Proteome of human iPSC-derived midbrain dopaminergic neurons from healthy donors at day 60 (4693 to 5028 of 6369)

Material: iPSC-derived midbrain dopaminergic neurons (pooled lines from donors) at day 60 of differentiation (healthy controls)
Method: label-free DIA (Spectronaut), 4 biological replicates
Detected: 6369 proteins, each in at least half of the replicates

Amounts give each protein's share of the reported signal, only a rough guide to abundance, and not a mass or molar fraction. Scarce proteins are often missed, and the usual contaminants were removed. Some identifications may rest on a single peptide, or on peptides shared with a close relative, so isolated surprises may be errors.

| rank | gene | protein | amount (ppm) |
| --- | --- | --- | --- |
| 4693 | FERRY3 | Ferry endosomal RAB5 effector complex subunit 3 | 15 |
| 4694 | AKAP8 | A-kinase anchor protein 8 | 15 |
| 4695 | CAMK1D | Calcium/calmodulin-dependent protein kinase type 1D | 15 |
| 4696 | HEXIM1 | Protein HEXIM1 | 15 |
| 4697 | DDX20 | Probable ATP-dependent RNA helicase DDX20 | 15 |
| 4698 | GATAD2B | Transcriptional repressor p66-beta | 15 |
| 4699 | ARHGEF1 | Rho guanine nucleotide exchange factor 1 | 15 |
| 4700 | DCP1A | mRNA-decapping enzyme 1A | 15 |
| 4701 | SLC9A1 | Sodium/hydrogen exchanger 1 | 15 |
| 4702 | PHF6 | PHD finger protein 6 | 15 |
| 4703 | CHPF | Chondroitin sulfate synthase 2 | 14 |
| 4704 | PDZD11 | PDZ domain-containing protein 11 | 14 |
| 4705 | PKN2 | Serine/threonine-protein kinase N2 | 14 |
| 4706 | SCN2A | Sodium channel protein type 2 subunit alpha | 14 |
| 4707 | SWAP70 | Switch-associated protein 70 | 14 |
| 4708 | GSKIP | GSK3B-interacting protein | 14 |
| 4709 | RABL6 | Rab-like protein 6 | 14 |
| 4710 | PRUNE2 | Protein prune homolog 2 | 14 |
| 4711 | BECN1 | Beclin-1 | 14 |
| 4712 | LMTK3 | Serine/threonine-protein kinase LMTK3 | 14 |
| 4713 | ELAPOR2 | Endosome/lysosome-associated apoptosis and autophagy regulator family member 2 | 14 |
| 4714 | CRLF3 | Cytokine receptor-like factor 3 | 14 |
| 4715 | VPS37C | Vacuolar protein sorting-associated protein 37C | 14 |
| 4716 | S100A9 | Protein S100-A9 | 14 |
| 4717 | IRF2BP2 | Interferon regulatory factor 2-binding protein 2 | 14 |
| 4718 | FZD7 | Frizzled-7 | 14 |
| 4719 | HNRNPA1 | Heterogeneous nuclear ribonucleoprotein A1 | 14 |
| 4720 | CWC27 | Spliceosome-associated protein CWC27 homolog | 14 |
| 4721 | MTPAP | Poly(A) RNA polymerase, mitochondrial | 14 |
| 4722 | GPRASP1 | G-protein coupled receptor-associated sorting protein 1 | 14 |
| 4723 | INPP5F | Phosphatidylinositide phosphatase SAC2 | 14 |
| 4724 | CHCHD4 | Mitochondrial intermembrane space import and assembly protein 40 | 14 |
| 4725 | TM9SF1 | Transmembrane 9 superfamily member 1 | 14 |
| 4726 | MMGT1 | ER membrane protein complex subunit 5 | 14 |
| 4727 | YTHDC1 | YTH domain-containing protein 1 | 14 |
| 4728 | TSPAN31 | Tetraspanin-31 | 14 |
| 4729 | NUDT16L1 | Tudor-interacting repair regulator protein | 14 |
| 4730 | CDKN1C | Cyclin-dependent kinase inhibitor 1C | 14 |
| 4731 | OXSM | 3-oxoacyl-[acyl-carrier-protein] synthase, mitochondrial | 14 |
| 4732 | MCM7 | DNA replication licensing factor MCM7 | 14 |
| 4733 | BTN2A1 | Butyrophilin subfamily 2 member A1 | 14 |
| 4734 | STAT5B | Signal transducer and activator of transcription 5B | 14 |
| 4735 | UBR1 | E3 ubiquitin-protein ligase UBR1 | 14 |
| 4736 | C2CD5 | C2 domain-containing protein 5 | 14 |
| 4737 | EHD4 | EH domain-containing protein 4 | 14 |
| 4738 | SLC4A1 | Band 3 anion transport protein | 14 |
| 4739 | CNOT10 | CCR4-NOT transcription complex subunit 10 | 14 |
| 4740 | HECTD3 | E3 ubiquitin-protein ligase HECTD3 | 14 |
| 4741 | MID1 | E3 ubiquitin-protein ligase Midline-1 | 14 |
| 4742 | CD58 | Lymphocyte function-associated antigen 3 | 14 |
| 4743 | TMEM59L | Transmembrane protein 59-like | 14 |
| 4744 | FNDC1 | Fibronectin type III domain-containing protein 1 | 14 |
| 4745 | PIH1D1 | PIH1 domain-containing protein 1 | 14 |
| 4746 | HSD17B11 | Estradiol 17-beta-dehydrogenase 11 | 14 |
| 4747 | PHAX | Phosphorylated adapter RNA export protein | 14 |
| 4748 | ARHGEF17 | Rho guanine nucleotide exchange factor 17 | 14 |
| 4749 | SERPINB8 | Serpin B8 | 14 |
| 4750 | ARHGEF11 | Rho guanine nucleotide exchange factor 11 | 14 |
| 4751 | PPP2R5A | Serine/threonine-protein phosphatase 2A 56 kDa regulatory subunit alpha isoform | 14 |
| 4752 | TGFB1I1 | Transforming growth factor beta-1-induced transcript 1 protein | 14 |
| 4753 | RBMS2 | RNA-binding motif, single-stranded-interacting protein 2 | 14 |
| 4754 | ZNF326 | DBIRD complex subunit ZNF326 | 14 |
| 4755 | CLDND1 | Claudin domain-containing protein 1 | 14 |
| 4756 | MEF2A/MEF2C/MEF2D | Myocyte-specific enhancer factor 2A | 14 |
| 4757 | SELENOS | Selenoprotein S | 14 |
| 4758 | BEND5 | BEN domain-containing protein 5 | 14 |
| 4759 | BAALC | Brain and acute leukemia cytoplasmic protein | 14 |
| 4760 | ISCA1 | Iron-sulfur cluster assembly 1 homolog, mitochondrial | 14 |
| 4761 | TTC4 | Tetratricopeptide repeat protein 4 | 14 |
| 4762 | DSP | Desmoplakin | 14 |
| 4763 | SHROOM2 | Protein Shroom2 | 14 |
| 4764 | NFIX | Nuclear factor 1 X-type | 14 |
| 4765 | GRID1 | Glutamate receptor ionotropic, delta-1 | 14 |
| 4766 | LOX | Protein-lysine 6-oxidase | 14 |
| 4767 | NAA80 | N-alpha-acetyltransferase 80 | 14 |
| 4768 | F11R | Junctional adhesion molecule A | 14 |
| 4769 | SMARCA1 | SWI/SNF-related matrix-associated actin-dependent regulator of chromatin subfamily A member 1 | 14 |
| 4770 | BMPER | BMP-binding endothelial regulator protein | 14 |
| 4771 | MGRN1 | E3 ubiquitin-protein ligase MGRN1 | 14 |
| 4772 | ZDHHC13 | Palmitoyltransferase ZDHHC13 | 14 |
| 4773 | RBSN | Rabenosyn-5 | 14 |
| 4774 | PSME3IP1 | PSME3-interacting protein | 14 |
| 4775 | MYCBP2 | E3 ubiquitin-protein ligase MYCBP2 | 14 |
| 4776 | WIPI2 | WD repeat domain phosphoinositide-interacting protein 2 | 14 |
| 4777 | SRA1 | Steroid receptor RNA activator 1 | 14 |
| 4778 | APH1A | Gamma-secretase subunit APH-1A | 14 |
| 4779 | GPX3 | Glutathione peroxidase 3 | 14 |
| 4780 | GPCPD1 | Glycerophosphocholine phosphodiesterase GPCPD1 | 14 |
| 4781 | TRIM22 | E3 ubiquitin-protein ligase TRIM22 | 14 |
| 4782 | ARID1B | AT-rich interactive domain-containing protein 1B | 14 |
| 4783 | CIAO2A | Cytosolic iron-sulfur assembly component 2A | 14 |
| 4784 | DUSP23 | Dual specificity protein phosphatase 23 | 14 |
| 4785 | MIOS | GATOR2 complex protein MIOS | 14 |
| 4786 | DNAJC11 | DnaJ homolog subfamily C member 11 | 14 |
| 4787 | FGF13 | Fibroblast growth factor 13 | 14 |
| 4788 | CDK6 | Cyclin-dependent kinase 6 | 14 |
| 4789 | HPF1 | Histone PARylation factor 1 | 14 |
| 4790 | CNR1 | Cannabinoid receptor 1 | 14 |
| 4791 | DNAJC30 | DnaJ homolog subfamily C member 30, mitochondrial | 14 |
| 4792 | C2orf49 | Ashwin | 14 |
| 4793 | TDRKH | Tudor and KH domain-containing protein | 14 |
| 4794 | SNUPN | Snurportin-1 | 14 |
| 4795 | NFIA | Nuclear factor 1 A-type | 14 |
| 4796 | TXNRD2 | Thioredoxin reductase 2, mitochondrial | 14 |
| 4797 | PTGR2 | Prostaglandin reductase 2 | 14 |
| 4798 | KCMF1 | E3 ubiquitin-protein ligase KCMF1 | 14 |
| 4799 | NDOR1 | NADPH-dependent diflavin oxidoreductase 1 | 14 |
| 4800 | NUP35 | Nucleoporin NUP35 | 14 |
| 4801 | COL9A1 | Collagen alpha-1(IX) chain | 14 |
| 4802 | CHKA | Choline kinase alpha | 14 |
| 4803 | PTPMT1 | Phosphatidylglycerophosphatase and protein-tyrosine phosphatase 1 | 14 |
| 4804 | SARAF | Store-operated calcium entry-associated regulatory factor | 14 |
| 4805 | ITGA11 | Integrin alpha-11 | 14 |
| 4806 | CENPV | Centromere protein V | 14 |
| 4807 | POMGNT2 | Protein O-linked-mannose beta-1,4-N-acetylglucosaminyltransferase 2 | 14 |
| 4808 | FIBP | Acidic fibroblast growth factor intracellular-binding protein | 14 |
| 4809 | SLC38A9 | Neutral amino acid transporter 9 | 14 |
| 4810 | ABCD1 | ATP-binding cassette sub-family D member 1 | 14 |
| 4811 | PSMG3 | Proteasome assembly chaperone 3 | 14 |
| 4812 | DHX40 | Probable ATP-dependent RNA helicase DHX40 | 13 |
| 4813 | GTF2A1 | Transcription initiation factor IIA subunit 1 | 13 |
| 4814 | AAAS | Aladin | 13 |
| 4815 | GLMP | Glycosylated lysosomal membrane protein | 13 |
| 4816 | SMYD5 | Protein-lysine N-trimethyltransferase SMYD5 | 13 |
| 4817 | FAM120B | Constitutive coactivator of peroxisome proliferator-activated receptor gamma | 13 |
| 4818 | TRIM21 | E3 ubiquitin-protein ligase TRIM21 | 13 |
| 4819 | RPS27A | Ubiquitin-ribosomal protein eS31 fusion protein | 13 |
| 4820 | LRFN5 | Leucine-rich repeat and fibronectin type-III domain-containing protein 5 | 13 |
| 4821 | STK38L | Serine/threonine-protein kinase 38-like | 13 |
| 4822 | TBPL1 | TATA box-binding protein-like 1 | 13 |
| 4823 | NOC2L | Nucleolar complex protein 2 homolog | 13 |
| 4824 | PSMC3IP | Homologous-pairing protein 2 homolog | 13 |
| 4825 | METTL3 | N(6)-adenosine-methyltransferase catalytic subunit METTL3 | 13 |
| 4826 | TIMM23 | Mitochondrial import inner membrane translocase subunit Tim23 | 13 |
| 4827 | ADGRG2 | Adhesion G-protein coupled receptor G2 | 13 |
| 4828 | GPR108 | Protein GPR108 | 13 |
| 4829 | CALCOCO1 | Calcium-binding and coiled-coil domain-containing protein 1 | 13 |
| 4830 | KXD1 | KxDL motif-containing protein 1 | 13 |
| 4831 | RBKS | Ribokinase | 13 |
| 4832 | SLC38A10 | Solute carrier family 38 member 10 | 13 |
| 4833 | TDRP | Testis development-related protein | 13 |
| 4834 | ANAPC7 | Anaphase-promoting complex subunit 7 | 13 |
| 4835 | C18orf32 | UPF0729 protein C18orf32 | 13 |
| 4836 | MFAP1 | Microfibrillar-associated protein 1 | 13 |
| 4837 | EMC4 | ER membrane protein complex subunit 4 | 13 |
| 4838 | RFC4 | Replication factor C subunit 4 | 13 |
| 4839 | CLCN5 | H(+)/Cl(-) exchange transporter 5 | 13 |
| 4840 | ODR4 | Protein odr-4 homolog | 13 |
| 4841 | RAB29 | Ras-related protein Rab-7L1 | 13 |
| 4842 | GLYR1 | Cytokine-like nuclear factor N-PAC | 13 |
| 4843 | RNF25 | E3 ubiquitin-protein ligase RNF25 | 13 |
| 4844 | BAG1 | BAG family molecular chaperone regulator 1 | 13 |
| 4845 | VPS26C | Vacuolar protein sorting-associated protein 26C | 13 |
| 4846 | ARHGDIB | Rho GDP-dissociation inhibitor 2 | 13 |
| 4847 | NTNG1 | Netrin-G1 | 13 |
| 4848 | PARS2 | Probable proline--tRNA ligase, mitochondrial | 13 |
| 4849 | FMN2 | Formin-2 | 13 |
| 4850 | KIAA2013 | Uncharacterized protein KIAA2013 | 13 |
| 4851 | TUBGCP3 | Gamma-tubulin complex component 3 | 13 |
| 4852 | BOLA3 | BolA-like protein 3 | 13 |
| 4853 | DTX3L | E3 ubiquitin-protein ligase DTX3L | 13 |
| 4854 | SDHAF4 | Succinate dehydrogenase assembly factor 4, mitochondrial | 13 |
| 4855 | PPP4R2 | Serine/threonine-protein phosphatase 4 regulatory subunit 2 | 13 |
| 4856 | APBA2 | Amyloid-beta A4 precursor protein-binding family A member 2 | 13 |
| 4857 | PCYT1B | Choline-phosphate cytidylyltransferase B | 13 |
| 4858 | CMTR1 | Cap-specific mRNA (nucleoside-2'-O-)-methyltransferase 1 | 13 |
| 4859 | WDR43 | WD repeat-containing protein 43 | 13 |
| 4860 | SAP18 | Histone deacetylase complex subunit SAP18 | 13 |
| 4861 | UBTF | Nucleolar transcription factor 1 | 13 |
| 4862 | ZNF512 | Zinc finger protein 512 | 13 |
| 4863 | KDELR3 | ER lumen protein-retaining receptor 3 | 13 |
| 4864 | KIAA0930 | Uncharacterized protein KIAA0930 | 13 |
| 4865 | ENPP4 | Bis(5'-adenosyl)-triphosphatase ENPP4 | 13 |
| 4866 | RNF40 | E3 ubiquitin-protein ligase BRE1B | 13 |
| 4867 | SSH3 | Protein phosphatase Slingshot homolog 3 | 13 |
| 4868 | PRRC2B | Protein PRRC2B | 13 |
| 4869 | GXYLT2 | Glucoside xylosyltransferase 2 | 13 |
| 4870 | MRFAP1 | MORF4 family-associated protein 1 | 13 |
| 4871 | TUB | Tubby protein homolog | 13 |
| 4872 | NTRK3 | NT-3 growth factor receptor | 13 |
| 4873 | ABHD17C | Alpha/beta hydrolase domain-containing protein 17C | 13 |
| 4874 | NOL4L | Nucleolar protein 4-like | 13 |
| 4875 | MRPL27 | Large ribosomal subunit protein bL27m | 13 |
| 4876 | MAX | Protein max | 13 |
| 4877 | BLOC1S4 | Biogenesis of lysosome-related organelles complex 1 subunit 4 | 13 |
| 4878 | ATG16L1 | Autophagy-related protein 16-1 | 13 |
| 4879 | MTA1 | Metastasis-associated protein MTA1 | 13 |
| 4880 | EPYC | Epiphycan | 13 |
| 4881 | TRMT11 | tRNA (guanine(10)-N(2))-methyltransferase TRMT11 | 13 |
| 4882 | ASAP1 | Arf-GAP with SH3 domain, ANK repeat and PH domain-containing protein 1 | 13 |
| 4883 | RUNDC3B | RUN domain-containing protein 3B | 13 |
| 4884 | FBXO22 | F-box only protein 22 | 13 |
| 4885 | USP32 | Ubiquitin carboxyl-terminal hydrolase 32 | 13 |
| 4886 | CROCC | Rootletin | 13 |
| 4887 | PPP1R1A | Protein phosphatase 1 regulatory subunit 1A | 13 |
| 4888 | GYS1 | Glycogen [starch] synthase, muscle | 13 |
| 4889 | PLPPR2 | Phospholipid phosphatase-related protein type 2 | 13 |
| 4890 | EPHA4 | Ephrin type-A receptor 4 | 13 |
| 4891 | SHFL | Shiftless antiviral inhibitor of ribosomal frameshifting protein | 13 |
| 4892 | HSPA2 | Heat shock-related 70 kDa protein 2 | 13 |
| 4893 | PAAF1 | Proteasomal ATPase-associated factor 1 | 13 |
| 4894 | RNASEH2C | Ribonuclease H2 subunit C | 13 |
| 4895 | FAT1 | Protocadherin Fat 1 | 13 |
| 4896 | BORCS6 | BLOC-1-related complex subunit 6 | 13 |
| 4897 | USP48 | Ubiquitin carboxyl-terminal hydrolase 48 | 13 |
| 4898 | TTYH2 | Protein tweety homolog 2 | 13 |
| 4899 | PTPRD | Receptor-type tyrosine-protein phosphatase delta | 13 |
| 4900 | CRADD | Death domain-containing protein CRADD | 13 |
| 4901 | GAB2 | GRB2-associated-binding protein 2 | 13 |
| 4902 | UNK | RING finger protein unkempt homolog | 13 |
| 4903 | FGD4 | FYVE, RhoGEF and PH domain-containing protein 4 | 12 |
| 4904 | MSRA | Mitochondrial peptide methionine sulfoxide reductase | 12 |
| 4905 | RAB15 | Ras-related protein Rab-15 | 12 |
| 4906 | WDSUB1 | WD repeat, SAM and U-box domain-containing protein 1 | 12 |
| 4907 | PDE4D | 3',5'-cyclic-AMP phosphodiesterase 4D | 12 |
| 4908 | GMIP | GEM-interacting protein | 12 |
| 4909 | PYCR3 | Pyrroline-5-carboxylate reductase 3 | 12 |
| 4910 | GTF3C3 | General transcription factor 3C polypeptide 3 | 12 |
| 4911 | MAPK8 | Mitogen-activated protein kinase 8 | 12 |
| 4912 | RWDD4 | RWD domain-containing protein 4 | 12 |
| 4913 | PALM3 | Paralemmin-3 | 12 |
| 4914 | TMEFF2 | Tomoregulin-2 | 12 |
| 4915 | CYHR1 | Cysteine and histidine-rich protein 1 | 12 |
| 4916 | BCAR1 | Breast cancer anti-estrogen resistance protein 1 | 12 |
| 4917 | MCMBP | Mini-chromosome maintenance complex-binding protein | 12 |
| 4918 | METTL2B | tRNA N(3)-cytidine methyltransferase METTL2B | 12 |
| 4919 | CAMK1 | Calcium/calmodulin-dependent protein kinase type 1 | 12 |
| 4920 | MOCS3 | Adenylyltransferase and sulfurtransferase MOCS3 | 12 |
| 4921 | NFKB1 | Nuclear factor NF-kappa-B p105 subunit | 12 |
| 4922 | SMPD4 | Sphingomyelin phosphodiesterase 4 | 12 |
| 4923 | RASSF2 | Ras association domain-containing protein 2 | 12 |
| 4924 | EXD2 | Exonuclease 3'-5' domain-containing protein 2 | 12 |
| 4925 | TRIM4 | E3 ubiquitin-protein ligase TRIM4 | 12 |
| 4926 | SNX7 | Sorting nexin-7 | 12 |
| 4927 | SLC25A15 | Mitochondrial ornithine transporter 1 | 12 |
| 4928 | SENP3 | Sentrin-specific protease 3 | 12 |
| 4929 | GNPAT | Dihydroxyacetone phosphate acyltransferase | 12 |
| 4930 | PTHLH | Parathyroid hormone-related protein | 12 |
| 4931 | UBAP1 | Ubiquitin-associated protein 1 | 12 |
| 4932 | LUZP1 | Leucine zipper protein 1 | 12 |
| 4933 | MEX3A | RNA-binding protein MEX3A | 12 |
| 4934 | GRK5 | G protein-coupled receptor kinase 5 | 12 |
| 4935 | DIPK1A | Divergent protein kinase domain 1A | 12 |
| 4936 | MECP2 | Methyl-CpG-binding protein 2 | 12 |
| 4937 | TLR1 | Toll-like receptor 1 | 12 |
| 4938 | ADGRG1 | Adhesion G-protein coupled receptor G1 | 12 |
| 4939 | LAGE3 | EKC/KEOPS complex subunit LAGE3 | 12 |
| 4940 | PSME4 | Proteasome activator complex subunit 4 | 12 |
| 4941 | ANGPTL2 | Angiopoietin-related protein 2 | 12 |
| 4942 | FAM234A | Protein FAM234A | 12 |
| 4943 | PUM2 | Pumilio homolog 2 | 12 |
| 4944 | AKR1C1 | Aldo-keto reductase family 1 member C1 | 12 |
| 4945 | PLEKHF1 | Pleckstrin homology domain-containing family F member 1 | 12 |
| 4946 | ANKRD44 | Serine/threonine-protein phosphatase 6 regulatory ankyrin repeat subunit B | 12 |
| 4947 | RFC3 | Replication factor C subunit 3 | 12 |
| 4948 | CCDC25 | Coiled-coil domain-containing protein 25 | 12 |
| 4949 | RANGRF | Ran guanine nucleotide release factor | 12 |
| 4950 | TRAPPC11 | Trafficking protein particle complex subunit 11 | 12 |
| 4951 | PAPOLA | Poly(A) polymerase alpha | 12 |
| 4952 | SGCE | Epsilon-sarcoglycan | 12 |
| 4953 | FADD | FAS-associated death domain protein | 12 |
| 4954 | RNF181 | E3 ubiquitin-protein ligase RNF181 | 12 |
| 4955 | KIAA1671 | Uncharacterized protein KIAA1671 | 12 |
| 4956 | ZC3H14 | Zinc finger CCCH domain-containing protein 14 | 12 |
| 4957 | SYT7 | Synaptotagmin-7 | 12 |
| 4958 | THG1L | Probable tRNA(His) guanylyltransferase | 12 |
| 4959 | DHX29 | ATP-dependent RNA helicase DHX29 | 12 |
| 4960 | DDHD2 | Triacylglycerol hydrolase DDHD2 | 12 |
| 4961 | ETNK1 | Ethanolamine kinase 1 | 12 |
| 4962 | MAPK15 | Mitogen-activated protein kinase 15 | 12 |
| 4963 | SUMF1 | Formylglycine-generating enzyme | 12 |
| 4964 | UBTD2 | Ubiquitin domain-containing protein 2 | 12 |
| 4965 | PBRM1 | Protein polybromo-1 | 12 |
| 4966 | ZMYND10 | Zinc finger MYND domain-containing protein 10 | 12 |
| 4967 | GPKOW | G-patch domain and KOW motifs-containing protein | 12 |
| 4968 | DES | Desmin | 12 |
| 4969 | NME4 | Nucleoside diphosphate kinase, mitochondrial | 12 |
| 4970 | THSD4 | Thrombospondin type-1 domain-containing protein 4 | 12 |
| 4971 | CHST14 | Carbohydrate sulfotransferase 14 | 12 |
| 4972 | SCO2 | Protein SCO2 homolog, mitochondrial | 12 |
| 4973 | RCOR3 | REST corepressor 3 | 12 |
| 4974 | COL16A1 | Collagen alpha-1(XVI) chain | 12 |
| 4975 | URI1 | Unconventional prefoldin RPB5 interactor 1 | 12 |
| 4976 | VMA21 | Vacuolar ATPase assembly integral membrane protein VMA21 | 12 |
| 4977 | CSMD2 | CUB and sushi domain-containing protein 2 | 12 |
| 4978 | EDEM3 | ER degradation-enhancing alpha-mannosidase-like protein 3 | 12 |
| 4979 | KBTBD2 | Kelch repeat and BTB domain-containing protein 2 | 12 |
| 4980 | HEATR3 | HEAT repeat-containing protein 3 | 12 |
| 4981 | VEZT | Vezatin | 12 |
| 4982 | MROH1 | Maestro heat-like repeat-containing protein family member 1 | 12 |
| 4983 | PPT2 | Lysosomal thioesterase PPT2 | 12 |
| 4984 | EXOSC6 | Exosome complex component MTR3 | 12 |
| 4985 | PDLIM3 | PDZ and LIM domain protein 3 | 12 |
| 4986 | PCM1 | Pericentriolar material 1 protein | 12 |
| 4987 | STK4 | Serine/threonine-protein kinase 4 | 12 |
| 4988 | LDLRAP1 | Low density lipoprotein receptor adapter protein 1 | 12 |
| 4989 | MGAT2 | Alpha-1,6-mannosyl-glycoprotein 2-beta-N-acetylglucosaminyltransferase | 12 |
| 4990 | PES1 | Pescadillo homolog | 12 |
| 4991 | ZNF609 | Zinc finger protein 609 | 12 |
| 4992 | TOP1 | DNA topoisomerase 1 | 12 |
| 4993 | STAG2 | Cohesin subunit SA-2 | 12 |
| 4994 | PDSS2 | All trans-polyprenyl-diphosphate synthase PDSS2 | 12 |
| 4995 | SUPT6H | Transcription elongation factor SPT6 | 12 |
| 4996 | SPR | Sepiapterin reductase | 12 |
| 4997 | ITGB5 | Integrin beta-5 | 12 |
| 4998 | EARS2 | Nondiscriminating glutamyl-tRNA synthetase EARS2, mitochondrial | 12 |
| 4999 | DSG2 | Desmoglein-2 | 12 |
| 5000 | NECAB2 | N-terminal EF-hand calcium-binding protein 2 | 11 |
| 5001 | MICU3 | Calcium uptake protein 3, mitochondrial | 11 |
| 5002 | CRNKL1 | Crooked neck-like protein 1 | 11 |
| 5003 | MTMR7 | Phosphatidylinositol-3-phosphate phosphatase MTMR7 | 11 |
| 5004 | ZFP36L1 | mRNA decay activator protein ZFP36L1 | 11 |
| 5005 | MBP | Myelin basic protein | 11 |
| 5006 | MSTO1 | Protein misato homolog 1 | 11 |
| 5007 | PJA1 | E3 ubiquitin-protein ligase Praja-1 | 11 |
| 5008 | CLNS1A | Methylosome subunit pICln | 11 |
| 5009 | ARMC9 | LisH domain-containing protein ARMC9 | 11 |
| 5010 | NOP10 | H/ACA ribonucleoprotein complex subunit 3 | 11 |
| 5011 | TRAPPC8 | Trafficking protein particle complex subunit 8 | 11 |
| 5012 | SELENOW | Selenoprotein W | 11 |
| 5013 | HSPA1L | Heat shock 70 kDa protein 1-like | 11 |
| 5014 | SIK3 | Serine/threonine-protein kinase SIK3 | 11 |
| 5015 | MAMDC2 | MAM domain-containing protein 2 | 11 |
| 5016 | MALT1 | Mucosa-associated lymphoid tissue lymphoma translocation protein 1 | 11 |
| 5017 | NCOR2 | Nuclear receptor corepressor 2 | 11 |
| 5018 | RBBP5 | Retinoblastoma-binding protein 5 | 11 |
| 5019 | REEP6 | Receptor expression-enhancing protein 6 | 11 |
| 5020 | TNFRSF12A | Tumor necrosis factor receptor superfamily member 12A | 11 |
| 5021 | ARHGAP29 | Rho GTPase-activating protein 29 | 11 |
| 5022 | FRRS1L | DOMON domain-containing protein FRRS1L | 11 |
| 5023 | SPATA31F1 | Protein SPATA31F1 | 11 |
| 5024 | SLC4A7 | Sodium bicarbonate cotransporter 3 | 11 |
| 5025 | FBXL16 | F-box/LRR-repeat protein 16 | 11 |
| 5026 | RAPGEF2 | Rap guanine nucleotide exchange factor 2 | 11 |
| 5027 | PRPF40B | Pre-mRNA-processing factor 40 homolog B | 11 |
| 5028 | NIPA1 | Magnesium transporter NIPA1 | 11 |